## Gna11, Guanine nucleotide-binding protein subunit alpha-11 in Rattus norvegicus

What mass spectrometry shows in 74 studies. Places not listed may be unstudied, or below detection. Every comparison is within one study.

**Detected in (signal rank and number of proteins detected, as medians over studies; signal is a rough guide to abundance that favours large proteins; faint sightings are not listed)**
retina | no. 200 of 690 (1 study)
glomerulus | no. 600 of 6200 (1 study)
medial amygdala | no. 610 of 4500 (1 study)
oligodendrocyte precursor cells | no. 570 of 3400 (1 study)
kidney tubules | no. 800 of 5900 (1 study)
cerebellum molecular layer | no. 960 of 5100 (1 study)
cerebellar white matter | no. 1100 of 4900 (1 study)
frontal cortex | no. 1200 of 5800 (2 studies, 890 to 1600)
atrial cardiomyocytes | no. 1100 of 4400 (1 study)
heart ventricle | no. 780 of 2100 (1 study)
cortical neurons | no. 1200 of 4700 (1 study)
hippocampus | no. 1100 of 4400 (9 studies, middle half 1100 to 1300)
lung | no. 1200 of 5100 (3 studies, 1100 to 1700)
kidney | no. 1200 of 5100 (5 studies, 1100 to 1900)
prostate | no. 1100 of 3900 (1 study)
cardiac fibroblasts | no. 950 of 2800 (1 study)
RCS cells | no. 1100 of 3400 (1 study)
trigeminal ganglion | no. 1300 of 4800 (1 study)
cardiomyocyte-neuron co-culture | no. 940 of 2500 (1 study)
urine | no. 830 of 1900 (1 study)
cochlea | no. 860 of 2000 (1 study)
brain | no. 1100 of 3200 (7 studies, 900 to 1600)
medial prefrontal cortex | no. 1300 of 4500 (1 study)
heart | no. 1400 of 4600 (5 studies, 1300 to 1900)
INS-1E cells | no. 1700 of 6300 (2 studies, 1400 to 1900)
bone marrow mesenchymal stromal cells | no. 1900 of 7300 (1 study)
neocortex | no. 1300 of 3300 (1 study)
cultured neuronal cells | no. 1800 of 6300 (1 study)
Sertoli cells | no. 1600 of 4400 (1 study)
neurointermediate lobe of pituitary | no. 2400 of 7400 (2 studies, 1400 to 3300)
INS-1 832/13 cells | no. 1600 of 3200 (1 study)
testis | no. 1900 of 4200 (2 studies, 1600 to 2200)
left atrium | no. 2200 of 5600 (1 study)
cardiomyocytes | no. 2000 of 4700 (2 studies, 1600 to 2500)
lateral septum | no. 1800 of 3800 (1 study)
nucleus accumbens | no. 2400 of 5900 (2 studies, 2200 to 2600)
right atrium | no. 2400 of 5700 (1 study)
astrocytes | no. 1900 of 3700 (1 study)
cerebral cortex | no. 2000 of 3900 (1 study)
right ventricle | no. 2400 of 5300 (1 study)
INS-1 cells | no. 2300 of 5000 (1 study)
left ventricle | no. 2500 of 5400 (1 study)
heart primordium | no. 2900 of 7200 (1 study)
heart left ventricle | no. 2100 of 3600 (2 studies, 2000 to 2200)
spinal cord | no. 2900 of 6200 (3 studies, 940 to 3000)
skeletal muscle | no. 2100 of 3400 (1 study)
liver | no. 2200 of 3500 (8 studies, middle half 1600 to 2600)
primitive heart tube | no. 3300 of 7100 (1 study)
submandibular gland | no. 3200 of 4700 (1 study)

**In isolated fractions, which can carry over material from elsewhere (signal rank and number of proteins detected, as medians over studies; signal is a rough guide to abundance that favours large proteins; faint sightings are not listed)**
L6 myoblasts, membranes | no. 470 of 6200 (1 study)
frontal cortex, synaptosomes | no. 530 of 6700 (1 study)
hippocampus, synaptoneurosomes | no. 450 of 3800 (1 study)
hippocampus, synaptosomes | no. 450 of 2100 (1 study)
INS-1E cells, membranes | no. 990 of 9300 (1 study)
right ventricle, mitochondria | no. 520 of 2500 (1 study)
prefrontal cortex, synaptosomes | no. 480 of 1800 (1 study)
striatum, membranes | no. 590 of 2400 (1 study)
cultured neuronal cells, culture medium | no. 760 of 2900 (1 study)
INS-1E cells, nucleus | no. 2300 of 9300 (1 study)

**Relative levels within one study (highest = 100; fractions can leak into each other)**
brain 100, lung 51, kidney 47, liver 35, down to testis 17
kidney 100, lung 95, testis 38, skeletal muscle 32
fractions of INS-1E cells: membranes 100, whole 45, nucleus 40, cytoplasm 7

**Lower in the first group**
7-day myotubes vs undifferentiated myoblasts, in membrane-enriched fraction of rat L6 myoblast cell line differentiated into myotubes: 1.4x (n=3)

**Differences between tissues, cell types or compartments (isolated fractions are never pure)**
synaptic vesicle fraction vs synaptosome fraction, in Rattus norvegicus brain: 1.6x lower (n=3)
brain vs liver, in Rattus norvegicus: quantified only in brain (n=3)
cardiac fibroblasts vs cardiomyocytes, in Rattus norvegicus: 3.2x higher (n=3)
cytoplasm vs total lysate, in Rattus norvegicus INS-1E cells: 8.5x lower (n=3)
membrane fraction vs total lysate, in Rattus norvegicus INS-1E cells: 1.8x higher (n=3)
liver vs brain, in Rattus norvegicus: 3x lower (n=8, technical repeats)
leg muscle vs kidney, in Rattus norvegicus: 2.9x lower (n=4)
testis vs kidney, in Rattus norvegicus: 2.5x lower (n=4)